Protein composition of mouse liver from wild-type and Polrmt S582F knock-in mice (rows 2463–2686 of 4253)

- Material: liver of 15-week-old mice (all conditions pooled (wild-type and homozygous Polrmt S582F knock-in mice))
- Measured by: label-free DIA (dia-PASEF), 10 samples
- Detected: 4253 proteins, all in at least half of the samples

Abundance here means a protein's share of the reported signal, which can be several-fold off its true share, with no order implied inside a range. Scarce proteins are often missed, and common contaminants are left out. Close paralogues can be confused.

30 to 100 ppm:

| symbol | description |
| --- | --- |
| Abcf2 | ATP-binding cassette sub-family F member 2 |
| Agpat2 | 1-acyl-sn-glycerol-3-phosphate acyltransferase beta |
| Ik | Protein Red |
| Inpp1 | Inositol polyphosphate 1-phosphatase |
| Miga2 | Mitoguardin 2 |
| Nipsnap3b | Protein NipSnap homolog 3B |
| Pik3ap1 | Phosphoinositide 3-kinase adapter protein 1 |
| Psmg2 | Proteasome assembly chaperone 2 |
| Scd1 | Acyl-CoA desaturase 1 |
| U2surp | U2 snRNP-associated SURP motif-containing protein |

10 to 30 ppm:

| gene name | protein |
| --- | --- |
| Abcb4 | Phosphatidylcholine translocator ABCB4 |
| Ablim3 | Actin-binding LIM protein 3 |
| Ado | 2-aminoethanethiol dioxygenase |
| Akr1b8 | Aldose reductase-related protein 2 |
| Alg5 | Dolichyl-phosphate beta-glucosyltransferase |
| Ampd2 | AMP deaminase 2 |
| Apcs | Serum amyloid P-component |
| Arf6 | ADP-ribosylation factor 6 |
| Arhgef1 | Rho guanine nucleotide exchange factor 1 |
| Arpin | Arpin |
| Atp1b3 | Sodium/potassium-transporting ATPase subunit beta-3 |
| Bcas2 | Pre-mRNA-splicing factor SPF27 |
| Bche | Cholinesterase |
| Bet1 | BET1 homolog |
| Bsdc1 | BSD domain-containing protein 1 |
| Cad | Multifunctional protein CAD |
| Capn1 | Calpain-1 catalytic subunit |
| Ccdc25 | Coiled-coil domain-containing protein 25 |
| Ccdc6 | Coiled-coil domain-containing protein 6 |
| Cdk11b | Cyclin-dependent kinase 11B |
| Cdkn1b | Cyclin-dependent kinase inhibitor 1B |
| Cdkn2aip | CDKN2A-interacting protein |
| Cgnl1 | Cingulin-like protein 1 |
| Chid1 | Chitinase domain-containing protein 1 |
| Chmp3 | Charged multivesicular body protein 3 |
| Chmp5 | Charged multivesicular body protein 5 |
| Clip1 | CAP-Gly domain-containing linker protein 1 |
| Clptm1 | Putative lipid scramblase CLPTM1 |
| Cnot9 | CCR4-NOT transcription complex subunit 9 |
| Cog7 | Conserved oligomeric Golgi complex subunit 7 |
| Col6a1 | Collagen alpha-1(VI) chain |
| Cops2 | COP9 signalosome complex subunit 2 |
| Cops3 | COP9 signalosome complex subunit 3 |
| Coro1a | Coronin-1A |
| Crat | Carnitine O-acetyltransferase |
| Crp | C-reactive protein |
| Cse1l | Exportin-2 |
| Csnk2a2 | Casein kinase II subunit alpha' |
| Ctps1 | CTP synthase 1 |
| Cul4a | Cullin-4A |
| Cxadr | Coxsackievirus and adenovirus receptor homolog |
| Dag1 | Dystroglycan 1 |
| Ddx42 | ATP-dependent RNA helicase DDX42 |
| Degs1 | Sphingolipid delta(4)-desaturase DES1 |
| Dnajb1 | DnaJ homolog subfamily B member 1 |
| Dnajb4 | DnaJ homolog subfamily B member 4 |
| Dnajc2 | DnaJ homolog subfamily C member 2 |
| Dpt | Dermatopontin |
| Dusp23 | Dual specificity protein phosphatase 23 |
| Dync1i2 | Cytoplasmic dynein 1 intermediate chain 2 |
| Dync1li1 | Cytoplasmic dynein 1 light intermediate chain 1 |
| Eif2b5 | Translation initiation factor eIF2B subunit epsilon |
| Eif3k | Eukaryotic translation initiation factor 3 subunit K |
| Elac2 | Zinc phosphodiesterase ELAC protein 2 |
| Enpp1 | Ectonucleotide pyrophosphatase/phosphodiesterase family member 1 |
| Enpp3 | Ectonucleotide pyrophosphatase/phosphodiesterase family member 3 |
| Epb41l2 | Band 4.1-like protein 2 |
| Eps15l1 | Epidermal growth factor receptor substrate 15-like 1 |
| F10 | Coagulation factor X |
| F12 | Coagulation factor XII |
| F9 | Coagulation factor IX |
| Fam114a2 | Protein FAM114A2 |
| Fam25a | Protein FAM25A |
| Fam98b | Protein FAM98B |
| Farp1 | FERM, ARHGEF and pleckstrin domain-containing protein 1 |
| Fnta | Protein farnesyltransferase/geranylgeranyltransferase type-1 subunit alpha |
| Gak | Cyclin-G-associated kinase |
| Gfpt1 | Glutamine--fructose-6-phosphate aminotransferase [isomerizing] 1 |
| Ggcx | Vitamin K-dependent gamma-carboxylase |
| Gjb1 | Gap junction beta-1 protein |
| Glg1 | Golgi apparatus protein 1 |
| Glyr1 | Cytokine-like nuclear factor N-PAC |
| Gna13 | Guanine nucleotide-binding protein subunit alpha-13 |
| Grb14 | Growth factor receptor-bound protein 14 |
| Grwd1 | Glutamate-rich WD repeat-containing protein 1 |
| Gstm5 | Glutathione S-transferase Mu 5 |
| Gusb | Beta-glucuronidase |
| Hdgfl2 | Hepatoma-derived growth factor-related protein 2 |
| Hectd1 | E3 ubiquitin-protein ligase HECTD1 |
| Hexb | Beta-hexosaminidase subunit beta |
| Hmgb3 | High mobility group protein B3 |
| Hmox2 | Heme oxygenase 2 |
| Hnf4a | Hepatocyte nuclear factor 4-alpha |
| Hook3 | Protein Hook homolog 3 |
| Hpn | Serine protease hepsin |
| Hs1bp3 | HCLS1-binding protein 3 |
| Hsd17b6 | 17-beta-hydroxysteroid dehydrogenase type 6 |
| Hsd17b7 | 3-keto-steroid reductase/17-beta-hydroxysteroid dehydrogenase 7 |
| Igkv6-17 | Immunoglobulin kappa chain variable 6-17 |
| Il1rap | Interleukin-1 receptor accessory protein |
| Ilf2 | Interleukin enhancer-binding factor 2 |
| Irf3 | Interferon regulatory factor 3 |
| Kank2 | KN motif and ankyrin repeat domain-containing protein 2 |
| Lrrfip1 | Leucine-rich repeat flightless-interacting protein 1 |
| Lsm6 | U6 snRNA-associated Sm-like protein LSm6 |
| Mapk3 | Mitogen-activated protein kinase 3 |
| Mib1 | E3 ubiquitin-protein ligase MIB1 |
| Mid1ip1 | Mid1-interacting protein 1 |
| Mrpl17 | Large ribosomal subunit protein bL17m |
| Mrpl19 | Large ribosomal subunit protein bL19m |
| Mrpl2 | Large ribosomal subunit protein uL2m |
| Mrpl27 | Large ribosomal subunit protein bL27m |
| Mrpl32 | Large ribosomal subunit protein bL32m |
| Mrps2 | Small ribosomal subunit protein uS2m |
| Mrps30 | Large ribosomal subunit protein mL65 |
| Mrps31 | Small ribosomal subunit protein mS31 |
| Mrps34 | Small ribosomal subunit protein mS34 |
| Msrb1 | Methionine-R-sulfoxide reductase B1 |
| Mtus1 | Microtubule-associated tumor suppressor 1 homolog |
| Mup20 | Major urinary protein 20 |
| Mvd | Diphosphomevalonate decarboxylase |
| Mybpc3 | Myosin-binding protein C, cardiac-type |
| Myh10 | Myosin-10 |
| Myl3 | Myosin light chain 3 |
| Napg | Gamma-soluble NSF attachment protein |
| Nckap1 | Nck-associated protein 1 |
| Ndufaf4 | NADH dehydrogenase [ubiquinone] 1 alpha subcomplex assembly factor 4 |
| Neu1 | Sialidase-1 |
| Nhlrc2 | NHL repeat-containing protein 2 |
| Nlrx1 | NLR family member X1 |
| Nop16 | Nucleolar protein 16 |
| Npc1 | NPC intracellular cholesterol transporter 1 |
| Npc2 | NPC intracellular cholesterol transporter 2 |
| Nt5e | 5'-nucleotidase |
| Nubp1 | Cytosolic Fe-S cluster assembly factor NUBP1 |
| Nup35 | Nucleoporin NUP35 |
| Nvl | Nuclear valosin-containing protein-like |
| Odr4 | Protein odr-4 homolog |
| Ogt | UDP-N-acetylglucosamine--peptide N-acetylglucosaminyltransferase 110 kDa subunit |
| Os9 | Protein OS-9 |
| Otulin | Ubiquitin thioesterase otulin |
| Oxa1l | Mitochondrial inner membrane protein OXA1L |
| Oxr1 | Oxidation resistance protein 1 |
| P01631 | Ig kappa chain V-II region 26-10 |
| P03987 | Ig gamma-3 chain C region |
| Pafah2 | Platelet-activating factor acetylhydrolase 2, cytoplasmic |
| Pakap | PALM2-AKAP2 fusion protein |
| Parp12 | Protein mono-ADP-ribosyltransferase PARP12 |
| Pde12 | 2',5'-phosphodiesterase 12 |
| Pdk2 | [Pyruvate dehydrogenase (acetyl-transferring)] kinase isozyme 2, mitochondrial |
| Pdzd11 | PDZ domain-containing protein 11 |
| Pfkm | ATP-dependent 6-phosphofructokinase, muscle type |
| Pgam5 | Serine/threonine-protein phosphatase PGAM5, mitochondrial |
| Pld4 | 5'-3' exonuclease PLD4 |
| Polr2c | DNA-directed RNA polymerase II subunit RPB3 |
| Ppip5k2 | Inositol hexakisphosphate and diphosphoinositol-pentakisphosphate kinase 2 |
| Ppm1f | Protein phosphatase 1F |
| Ppm1k | Protein phosphatase Mn(2+)-dependent 1K |
| Ppp1r12a | Protein phosphatase 1 regulatory subunit 12A |
| Ppp1r21 | Protein phosphatase 1 regulatory subunit 21 |
| Ppp2r5e | Serine/threonine-protein phosphatase 2A 56 kDa regulatory subunit epsilon isoform |
| Prpf38b | Pre-mRNA-splicing factor 38B |
| Prrc2a | Protein PRRC2A |
| Prxl2a | Peroxiredoxin-like 2A |
| Psmg1 | Proteasome assembly chaperone 1 |
| Pspc1 | Paraspeckle component 1 |
| Ptk2 | Focal adhesion kinase 1 |
| Rbm12 | RNA-binding protein 12 |
| Rcc1 | Regulator of chromosome condensation |
| Retsat | All-trans-retinol 13,14-reductase |
| Rex1bd | Required for excision 1-B domain-containing protein |
| Rmdn2 | Regulator of microtubule dynamics protein 2 |
| Rnf14 | E3 ubiquitin-protein ligase RNF14 |
| Rsu1 | Ras suppressor protein 1 |
| Safb2 | Scaffold attachment factor B2 |
| Sat2 | Thialysine N-epsilon-acetyltransferase |
| Scamp1 | Secretory carrier-associated membrane protein 1 |
| Sdhd | Succinate dehydrogenase [ubiquinone] cytochrome b small subunit, mitochondrial |
| Sdsl | Serine dehydratase-like |
| Septin4 | Septin-4 |
| Sf3b1 | Splicing factor 3B subunit 1 |
| Sf3b5 | Splicing factor 3B subunit 5 |
| Shc1 | SHC-transforming protein 1 |
| Shroom2 | Protein Shroom2 |
| Siae | Sialate O-acetylesterase |
| Sirt4 | NAD-dependent protein lipoamidase sirtuin-4, mitochondrial |
| Skt | Sickle tail protein |
| Slc25a23 | Mitochondrial adenyl nucleotide antiporter SLC25A23 |
| Slc27a4 | Long-chain fatty acid transport protein 4 |
| Slc38a3 | Sodium-coupled neutral amino acid transporter 3 |
| Slc3a2 | Amino acid transporter heavy chain SLC3A2 |
| Slc7a6os | Probable RNA polymerase II nuclear localization protein SLC7A6OS |
| Slk | STE20-like serine/threonine-protein kinase |
| Slmap | Sarcolemmal membrane-associated protein |
| Smap | Small acidic protein |
| Snrnp40 | U5 small nuclear ribonucleoprotein 40 kDa protein |
| Son | Protein SON |
| Stam | Signal transducing adapter molecule 1 |
| Stim1 | Stromal interaction molecule 1 |
| Stx5 | Syntaxin-5 |
| Sub1 | Activated RNA polymerase II transcriptional coactivator p15 |
| Supt5h | Transcription elongation factor SPT5 |
| Tbc1d17 | TBC1 domain family member 17 |
| Thoc1 | THO complex subunit 1 |
| Thy1 | Thy-1 membrane glycoprotein |
| Timm10b | Mitochondrial import inner membrane translocase subunit Tim10 B |
| Timm29 | Mitochondrial import inner membrane translocase subunit Tim29 |
| Tm9sf3 | Transmembrane 9 superfamily member 3 |
| Tnni3 | Troponin I, cardiac muscle |
| Tsc22d3 | TSC22 domain family protein 3 |
| Tubg1 | Tubulin gamma-1 chain |
| Tysnd1 | Peroxisomal leader peptide-processing protease |
| Uba2 | SUMO-activating enzyme subunit 2 |
| Ube3a | Ubiquitin-protein ligase E3A |
| Usp16 | Ubiquitin carboxyl-terminal hydrolase 16 |
| Usp19 | Ubiquitin carboxyl-terminal hydrolase 19 |
| Vasp | Vasodilator-stimulated phosphoprotein |
| Vps37c | Vacuolar protein sorting-associated protein 37C |
| Washc2 | WASH complex subunit 2 |
| Wdr91 | WD repeat-containing protein 91 |
| Xpo7 | Exportin-7 |
| Yars2 | Tyrosine--tRNA ligase, mitochondrial |
| Yme1l1 | ATP-dependent zinc metalloprotease YME1L1 |
| Znf638 | Zinc finger protein 638 |